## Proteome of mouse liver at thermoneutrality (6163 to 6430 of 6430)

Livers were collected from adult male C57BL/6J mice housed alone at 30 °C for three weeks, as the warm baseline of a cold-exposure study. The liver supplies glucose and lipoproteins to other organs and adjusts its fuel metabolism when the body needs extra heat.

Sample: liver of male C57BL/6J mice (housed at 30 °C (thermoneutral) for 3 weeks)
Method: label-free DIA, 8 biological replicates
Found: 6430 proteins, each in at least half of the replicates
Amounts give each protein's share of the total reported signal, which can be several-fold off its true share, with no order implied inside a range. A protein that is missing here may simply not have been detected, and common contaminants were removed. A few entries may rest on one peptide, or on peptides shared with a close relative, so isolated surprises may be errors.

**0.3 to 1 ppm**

| gene | description |
| --- | --- |
| Abcc4 | ATP-binding cassette sub-family C member 4 |
| Acd | Adrenocortical dysplasia protein |
| Ahsp | Alpha-hemoglobin-stabilizing protein |
| Alpk3 | Alpha-protein kinase 3 |
| Ankrd49 | Ankyrin repeat domain-containing protein 49 |
| Arfrp1 | ADP-ribosylation factor-related protein 1 |
| Arid2 | AT-rich interactive domain-containing protein 2 |
| Atf2/Atf7 | Cyclic AMP-dependent transcription factor ATF-2 |
| Atf6 | Cyclic AMP-dependent transcription factor ATF-6 alpha |
| B4galt5 | Beta-1,4-galactosyltransferase 5 |
| Bcl9l | B-cell CLL/lymphoma 9-like protein |
| Bicd2 | Protein bicaudal D homolog 2 |
| Bmp1 | Bone morphogenetic protein 1 |
| Bnip2 | BCL2/adenovirus E1B 19 kDa protein-interacting protein 2 |
| Bud13 | BUD13 homolog |
| Camsap1 | Calmodulin-regulated spectrin-associated protein 1 |
| Ccnh | Cyclin-H |
| Ccnl1 | Cyclin-L1 |
| Ccnt2 | Cyclin-T2 |
| Ccpg1 | Cell cycle progression protein 1 |
| Ccser2 | Serine-rich coiled-coil domain-containing protein 2 |
| Cdc42bpg | Serine/threonine-protein kinase MRCK gamma |
| Cdk4 | Cyclin-dependent kinase 4 |
| Chd1l | Chromodomain-helicase-DNA-binding protein 1-like |
| Crb3 | Protein crumbs homolog 3 |
| Crls1 | Cardiolipin synthase (CMP-forming) |
| Ctf1 | Cardiotrophin-1 |
| Ctnna2 | Catenin alpha-2 |
| Cttnbp2nl | CTTNBP2 N-terminal-like protein |
| Dcun1d3 | DCN1-like protein 3 |
| Ddx10 | Probable ATP-dependent RNA helicase DDX10 |
| Dennd2d | DENN domain-containing protein 2D |
| Depp1 | Protein DEPP1 |
| Dgkq | Diacylglycerol kinase theta |
| Dhx40 | Probable ATP-dependent RNA helicase DHX40 |
| Dnajc17 | DnaJ homolog subfamily C member 17 |
| Dnali1 | Axonemal dynein light intermediate polypeptide 1 |
| Dusp12 | Dual specificity protein phosphatase 12 |
| Efna1 | Ephrin-A1 |
| Ercc1 | DNA excision repair protein ERCC-1 |
| Ercc5 | DNA excision repair protein ERCC-5 |
| Fam120c | Constitutive coactivator of PPAR-gamma-like protein 2 |
| Fam219b | Protein FAM219B |
| Fam76a | Protein FAM76A |
| Fbxw5 | F-box/WD repeat-containing protein 5 |
| Fcgr4 | Low affinity immunoglobulin gamma Fc region receptor III-A |
| Fmnl2 | Formin-like protein 2 |
| Foxn3 | Forkhead box protein N3 |
| Foxo1 | Forkhead box protein O1 |
| Fut11 | GDP-fucose protein O-fucosyltransferase 4 |
| Gcgr | Glucagon receptor |
| Gga2 | ADP-ribosylation factor-binding protein GGA2 |
| Gjb2 | Gap junction beta-2 protein |
| Gm12250 | Interferon-gamma-inducible GTPase 10 |
| Golm1 | Golgi membrane protein 1 |
| Gpatch2 | G patch domain-containing protein 2 |
| Gpn1 | GPN-loop GTPase 1 |
| Gria2 | Glutamate receptor 2 |
| Heatr6 | HEAT repeat-containing protein 6 |
| Hpf1 | Histone PARylation factor 1 |
| Hs2st1 | Heparan sulfate 2-O-sulfotransferase 1 |
| Ifit2 | Interferon-induced protein with tetratricopeptide repeats 2 |
| Ift27 | Intraflagellar transport protein 27 homolog |
| Ikzf3/Ikzf1 | Zinc finger protein Aiolos |
| Ints11 | Integrator complex subunit 11 |
| Irf2 | Interferon regulatory factor 2 |
| Itpr3/Itpr2 | Inositol 1,4,5-trisphosphate-gated calcium channel ITPR3 |
| Jmjd7 | Bifunctional peptidase and (3S)-lysyl hydroxylase Jmjd7 |
| Kdf1 | Keratinocyte differentiation factor 1 |
| Kin | DNA/RNA-binding protein KIN17 |
| Klf13 | Krueppel-like factor 13 |
| Lnx2 | Ligand of Numb protein X 2 |
| Lpcat2 | Lysophosphatidylcholine acyltransferase 2 |
| Lrrc25 | Leucine-rich repeat-containing protein 25 |
| Lrrc8c | Volume-regulated anion channel subunit LRRC8C |
| Lrrc8d | Volume-regulated anion channel subunit LRRC8D |
| Lrrc8e/Lrrc8c | Volume-regulated anion channel subunit LRRC8E |
| Lrrk2 | Leucine-rich repeat serine/threonine-protein kinase 2 |
| Lyrm9 | LYR motif-containing protein 9 |
| Lzts3 | Leucine zipper putative tumor suppressor 3 |
| Map4k3 | Mitogen-activated protein kinase kinase kinase kinase 3 |
| Max | Protein max |
| Mb | Myoglobin |
| Mbp | Myelin basic protein |
| Mcm3ap | Germinal-center associated nuclear protein |
| Med23 | Mediator of RNA polymerase II transcription subunit 23 |
| Med29 | Mediator of RNA polymerase II transcription subunit 29 |
| Mef2d | Myocyte-specific enhancer factor 2D |
| Mfsd10 | Major facilitator superfamily domain-containing protein 10 |
| Micu2 | Calcium uptake protein 2, mitochondrial |
| Mitf/Tfe3/Tfeb | Microphthalmia-associated transcription factor |
| Mkln1 | Muskelin |
| Mmrn2 | Multimerin-2 |
| Mplkip | M-phase-specific PLK1-interacting protein |
| Msto1 | Protein misato homolog 1 |
| Mterf2 | Transcription termination factor 2, mitochondrial |
| Mtmr14 | Phosphatidylinositol-3,5-bisphosphate 3-phosphatase MTMR14 |
| Myo19 | Unconventional myosin-XIX |
| N4bp2l2 | NEDD4-binding protein 2-like 2 |
| Ncoa2 | Nuclear receptor coactivator 2 |
| Ncoa3 | Nuclear receptor coactivator 3 |
| Nfkb2 | Nuclear factor NF-kappa-B p100 subunit |
| Ngrn | Neugrin |
| Nhej1 | Non-homologous end-joining factor 1 |
| Nle1 | Notchless protein homolog 1 |
| Nol12 | Nucleolar protein 12 |
| Nol9 | Polynucleotide 5'-hydroxyl-kinase NOL9 |
| Nr2f2 | COUP transcription factor 2 |
| Nsmce2 | E3 SUMO-protein ligase NSE2 |
| Ogfod1 | Prolyl 3-hydroxylase OGFOD1 |
| Orai1 | Calcium release-activated calcium channel protein 1 |
| Pcp4l1 | Purkinje cell protein 4-like protein 1 |
| Pex2 | Peroxisome biogenesis factor 2 |
| Pfn2 | Profilin-2 |
| Pgs1 | CDP-diacylglycerol--glycerol-3-phosphate 3-phosphatidyltransferase, mitochondrial |
| Phaf1 | Phagosome assembly factor 1 |
| Phf21a | PHD finger protein 21A |
| Pigl | N-acetylglucosaminyl-phosphatidylinositol de-N-acetylase |
| Pigo | GPI ethanolamine phosphate transferase 3, catalytic subunit |
| Pitpnm2 | Membrane-associated phosphatidylinositol transfer protein 2 |
| Pofut2 | GDP-fucose protein O-fucosyltransferase 2 |
| Polr1d | DNA-directed RNA polymerases I and III subunit RPAC2 |
| Polrmt | DNA-directed RNA polymerase, mitochondrial |
| Pop4 | Ribonuclease P protein subunit p29 |
| Pop7 | Ribonuclease P protein subunit p20 |
| Ppan | Suppressor of SWI4 1 homolog |
| Prkrip1 | PRKR-interacting protein 1 |
| Pyhin1 | Pyrin and HIN domain-containing protein 1 |
| Q3U6N9 | UPF0488 protein C8orf33 homolog |
| Q8BGC1 | UPF0489 protein C5orf22 homolog |
| Q8C0X8 | Sperm motility kinase X |
| Q8K039 | Uncharacterized protein KIAA1143 homolog |
| Qsox2 | Sulfhydryl oxidase 2 |
| R3hdm2 | R3H domain-containing protein 2 |
| Ramp2 | Receptor activity-modifying protein 2 |
| Rbis | Ribosomal biogenesis factor |
| Rbm19 | Probable RNA-binding protein 19 |
| Rell1 | RELT-like protein 1 |
| Rexo4 | RNA exonuclease 4 |
| Rfc1 | Replication factor C subunit 1 |
| Rfxap | Regulatory factor X-associated protein |
| Rgs10 | Regulator of G-protein signaling 10 |
| Rnf10 | E3 ubiquitin-protein ligase RNF10 |
| Rnf146 | E3 ubiquitin-protein ligase RNF146 |
| Rnf180 | E3 ubiquitin-protein ligase RNF180 |
| rp9 | Retinitis pigmentosa 9 protein homolog |
| Rpap1 | RNA polymerase II-associated protein 1 |
| Rspry1 | RING finger and SPRY domain-containing protein 1 |
| Rsrc2 | Arginine/serine-rich coiled-coil protein 2 |
| Rtn1 | Reticulon-1 |
| Runx1t1 | Protein CBFA2T1 |
| Rusc1 | AP-4 complex accessory subunit RUSC1 |
| Sccpdh | Saccharopine dehydrogenase-like oxidoreductase |
| Serpina3c | Serine protease inhibitor A3C |
| Siglec12 | Sialic acid-binding Ig-like lectin 12 |
| Slc22a5 | Organic cation/carnitine transporter 2 |
| Slc25a19 | Mitochondrial thiamine pyrophosphate carrier |
| Slc2a8 | Solute carrier family 2, facilitated glucose transporter member 8 |
| Slc48a1 | Heme transporter HRG1 |
| Smdt1 | Essential MCU regulator, mitochondrial |
| Snip1 | Smad nuclear-interacting protein 1 |
| Snrk | SNF-related serine/threonine-protein kinase |
| Spout1 | 28S rRNA (uridine-N(3))-methyltransferase |
| Srpk2 | SRSF protein kinase 2 |
| Stx3 | Syntaxin-3 |
| Stxbp6 | Syntaxin-binding protein 6 |
| Sun1 | SUN domain-containing protein 1 |
| Surf2 | Surfeit locus protein 2 |
| Suz12 | Polycomb protein Suz12 |
| Taf10 | Transcription initiation factor TFIID subunit 10 |
| Taf6 | Transcription initiation factor TFIID subunit 6 |
| Taf7 | Transcription initiation factor TFIID subunit 7 |
| Taf8 | Transcription initiation factor TFIID subunit 8 |
| Tax1bp1 | Tax1-binding protein 1 homolog |
| Tbc1d20 | TBC1 domain family member 20 |
| Tbxas1 | Thromboxane-A synthase |
| Telo2 | Telomere length regulation protein TEL2 homolog |
| Terf2ip | Telomeric repeat-binding factor 2-interacting protein 1 |
| Tfb2m | Dimethyladenosine transferase 2, mitochondrial |
| Tfcp2 | Alpha-globin transcription factor CP2 |
| Tfeb | Transcription factor EB |
| Tgfbr1 | TGF-beta receptor type-1 |
| Them6 | Protein THEM6 |
| Thsd1 | Thrombospondin type-1 domain-containing protein 1 |
| Tlk1 | Serine/threonine-protein kinase tousled-like 1 |
| Tmem143 | Transmembrane protein 143 |
| Tmem209 | Transmembrane protein 209 |
| Tmem39b | Transmembrane protein 39B |
| Tmem50a | Transmembrane protein 50A |
| Tmub1 | Transmembrane and ubiquitin-like domain-containing protein 1 |
| Tnfaip8 | Tumor necrosis factor alpha-induced protein 8 |
| Tnfrsf1a | Tumor necrosis factor receptor superfamily member 1A |
| Tomm40l | Mitochondrial import receptor subunit TOM40B |
| Tp53bp1 | TP53-binding protein 1 |
| Tpbgl | Trophoblast glycoprotein-like |
| Tppp3 | Tubulin polymerization-promoting protein family member 3 |
| Trim42 | Tripartite motif-containing protein 42 |
| Trnau1ap | tRNA selenocysteine 1-associated protein 1 |
| Tspan33 | Tetraspanin-33 |
| Tut1 | Speckle targeted PIP5K1A-regulated poly(A) polymerase |
| Tut4 | Terminal uridylyltransferase 4 |
| Ube2e2 | Ubiquitin-conjugating enzyme E2 E2 |
| Ube2j2 | Ubiquitin-conjugating enzyme E2 J2 |
| Uchl1 | Ubiquitin carboxyl-terminal hydrolase isozyme L1 |
| Unk | RING finger protein unkempt homolog |
| Urgcp | Up-regulator of cell proliferation |
| Usp30 | Ubiquitin carboxyl-terminal hydrolase 30 |
| Uxs1 | UDP-glucuronic acid decarboxylase 1 |
| Vav1/Vav3 | Proto-oncogene vav |
| Wdr70 | WD repeat-containing protein 70 |
| Zcrb1 | Zinc finger CCHC-type and RNA-binding motif-containing protein 1 |
| Zdhhc6 | Palmitoyltransferase ZDHHC6 |
| Zfand5 | AN1-type zinc finger protein 5 |
| Zfyve26 | Zinc finger FYVE domain-containing protein 26 |
| Zkscan1 | Zinc finger protein with KRAB and SCAN domains 1 |
| Zkscan3 | Zinc finger protein with KRAB and SCAN domains 3 |
| Znf431 | Zinc finger protein 431 |
| Znf771 | Zinc finger protein 771 |
| Zscan26 | Zinc finger and SCAN domain-containing protein 26 |

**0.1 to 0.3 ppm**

| gene | description |
| --- | --- |
| Alg14 | UDP-N-acetylglucosamine transferase subunit ALG14 |
| Arln | Sarcoplasmic/endoplasmic reticulum calcium ATPase regulator ARLN |
| Atg101 | Autophagy-related protein 101 |
| B3galt1 | Beta-1,3-galactosyltransferase 1 |
| Brd8 | Bromodomain-containing protein 8 |
| C9orf72 | Guanine nucleotide exchange factor C9orf72 homolog |
| Calcoco1 | Calcium-binding and coiled-coil domain-containing protein 1 |
| Clip2 | CAP-Gly domain-containing linker protein 2 |
| Cln3 | Battenin |
| Col3a1 | Collagen alpha-1(III) chain |
| Ctc1 | CST complex subunit CTC1 |
| Cyld | Ubiquitin carboxyl-terminal hydrolase CYLD |
| Dus1l | tRNA-dihydrouridine(16/17) synthase [NAD(P)(+)]-like |
| Ecscr | Endothelial cell-specific chemotaxis regulator |
| Fam174a | Membrane protein FAM174A |
| Fbxo9 | F-box only protein 9 |
| Gmpr | GMP reductase 1 |
| Gpm6a | Neuronal membrane glycoprotein M6-a |
| Higd2a | HIG1 domain family member 2A |
| Hlcs | Biotin--protein ligase |
| Homer3 | Homer protein homolog 3 |
| Irs2 | Insulin receptor substrate 2 |
| Kdelr3/Kdelr1/Kdelr2 | ER lumen protein-retaining receptor 3 |
| Leprot | Leptin receptor gene-related protein |
| Med1 | Mediator of RNA polymerase II transcription subunit 1 |
| Mt1 | Metallothionein-1 |
| Notch1 | Neurogenic locus notch homolog protein 1 |
| Pear1 | Platelet endothelial aggregation receptor 1 |
| Pkd2 | Polycystin-2 |
| Pphln1 | Periphilin-1 |
| Rfx5 | DNA-binding protein Rfx5 |
| Samd9l | Sterile alpha motif domain-containing protein 9-like |
| Setd2 | Histone-lysine N-methyltransferase SETD2 |
| Sipa1l3 | Signal-induced proliferation-associated 1-like protein 3 |
| Slc25a26 | Mitochondrial S-adenosylmethionine carrier protein |
| Slc39a9 | Zinc transporter ZIP9 |
| Smarcad1 | SWI/SNF-related matrix-associated actin-dependent regulator of chromatin subfamily A containing DEAD/H box 1 |
| Snx33 | Sorting nexin-33 |
| Ssh3 | Protein phosphatase Slingshot homolog 3 |
| Thbd | Thrombomodulin |
| Trio | Triple functional domain protein |
| Txnl4b | Thioredoxin-like protein 4B |
| Znf24 | Zinc finger protein 24 |

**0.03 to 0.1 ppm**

| gene | protein name |
| --- | --- |
| Cfap157 | Cilia- and flagella-associated protein 157 |
| Cfap20 | Cilia- and flagella-associated protein 20 |
| Dop1a | Protein DOP1A |
| Eya3 | Protein phosphatase EYA3 |
| Nrip1 | Nuclear receptor-interacting protein 1 |
| Zdhhc20 | Palmitoyltransferase ZDHHC20 |